**Exportin-2 (Cse1l) in Rattus norvegicus**

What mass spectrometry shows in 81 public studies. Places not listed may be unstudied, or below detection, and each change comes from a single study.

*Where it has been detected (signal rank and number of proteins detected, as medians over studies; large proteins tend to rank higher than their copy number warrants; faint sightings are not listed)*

prostate	rank 33 of 3900 (1 study)
Sertoli cells	rank 56 of 4400 (1 study)
spermatocytes	rank 57 of 4300 (1 study)
spermatids	rank 67 of 4200 (1 study)
PC12 cells	rank 150 of 3700 (2 studies, 54 to 240)
RCS cells	rank 140 of 3400 (1 study)
astrocytes	rank 120 of 2200 (2 studies, 100 to 130)
heart primordium	rank 210 of 7200 (1 study)
primitive heart tube	rank 220 of 7100 (1 study)
neurointermediate lobe of pituitary	rank 370 of 7400 (2 studies, 340 to 400)
INS-1 cells	rank 350 of 5000 (1 study)
C6 cells	rank 150 of 770 (1 study)
oligodendrocyte precursor cells	rank 320 of 3400 (1 study)
INS-1E cells	rank 480 of 6300 (2 studies, 230 to 730)
ovary	rank 300 of 2400 (1 study)
left atrium	rank 500 of 5600 (1 study)
right atrium	rank 520 of 5700 (1 study)
cardiomyocyte-neuron co-culture	rank 410 of 2500 (1 study)
cultured neuronal cells	rank 660 of 6300 (1 study)
colon	rank 370 of 1800 (1 study)
left ventricle	rank 640 of 5400 (1 study)
cerebellum molecular layer	rank 640 of 5100 (1 study)
cardiac fibroblasts	rank 530 of 2800 (1 study)
thymus	rank 620 of 3800 (1 study)
right ventricle	rank 740 of 5300 (1 study)
cerebellar white matter	rank 710 of 4900 (1 study)
medial amygdala	rank 780 of 4500 (1 study)
cardiomyocytes	rank 760 of 4000 (3 studies, 410 to 1200)
brain	rank 740 of 3600 (4 studies, 89 to 1300)
bronchoalveolar lavage fluid	rank 440 of 1100 (1 study)
NR8383 cells	rank 1000 of 6000 (1 study)
trigeminal ganglion	rank 940 of 4800 (1 study)
R28 cells	rank 880 of 4200 (1 study)
liver	rank 870 of 3700 (7 studies, 70 to 1400)
biotube graft	rank 570 of 1600 (1 study)
spinal dorsal horn	rank 600 of 1700 (1 study)
frontal cortex	rank 1100 of 5800 (2 studies, 760 to 1500)
heart left ventricle	rank 880 of 3300 (4 studies, 350 to 1400)
neocortex	rank 910 of 3300 (1 study)
cerebrospinal fluid	rank 500 of 990 (1 study)
hippocampus	rank 1100 of 4600 (8 studies, middle half 720 to 1400)
lung	rank 1400 of 7600 (2 studies, 1300 to 1600)
cochlea	rank 760 of 2000 (1 study)
cortical neurons	rank 980 of 3300 (2 studies, 790 to 1200)
nucleus accumbens	rank 1300 of 5900 (2 studies, 720 to 1900)
bone marrow mesenchymal stromal cells	rank 1500 of 7300 (1 study)
heart	rank 1200 of 4300 (8 studies, middle half 860 to 1300)
kidney	rank 1600 of 7300 (3 studies, 960 to 1600)
spinal cord	rank 1600 of 6700 (2 studies, 1500 to 1600)
skeletal muscle	rank 1100 of 3400 (1 study)
medial prefrontal cortex	rank 1300 of 4500 (1 study)
plantaris muscle	rank 710 of 1100 (1 study)
kidney tubules	rank 1800 of 5900 (1 study)
glomerulus	rank 1900 of 6200 (1 study)
cerebral cortex	rank 1800 of 3900 (1 study)
submandibular gland	rank 2000 of 4700 (1 study)
atrial cardiomyocytes	rank 2300 of 4400 (1 study)

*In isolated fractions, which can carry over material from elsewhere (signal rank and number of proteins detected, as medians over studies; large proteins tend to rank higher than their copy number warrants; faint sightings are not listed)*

INS-1E cells, cytoplasm	rank 380 of 6800 (1 study)
L6 myoblasts, membranes	rank 480 of 6200 (1 study)
cultured neuronal cells, culture medium	rank 400 of 2900 (1 study)
frontal cortex, synaptosomes	rank 1200 of 6700 (1 study)

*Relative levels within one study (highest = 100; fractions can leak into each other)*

testis 100, skeletal muscle 55, lung 48, kidney 40
testis 100, brain 45, liver 38, kidney 37
fractions of INS-1E cells: cytoplasm 100, whole 38, nucleus 5, membranes 4

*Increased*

hearts of young Sprague-Dawley rats, males and females pooled; doxorubicin vs saline: 39-fold (n=6)

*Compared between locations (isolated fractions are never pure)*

Rattus norvegicus; cardiac fibroblasts vs cardiomyocytes: 1.5-fold lower (n=3)
femoral bone tissue of rats; defect callus with scaffold vs contralateral bone, diabetic rats, 21 days: 1.8-fold lower (n=4)
Rattus norvegicus INS-1E cells; cytoplasm vs total lysate: 2.1-fold higher (n=3)
Rattus norvegicus INS-1E cells; membrane fraction vs total lysate: 11-fold lower (n=3)
Rattus norvegicus INS-1E cells; nucleus vs total lysate: 8.1-fold lower (n=3)
Rattus norvegicus; testis vs kidney: 2.6-fold higher (n=4)
Rattus norvegicus; testis vs liver: 2.4-fold higher (n=3)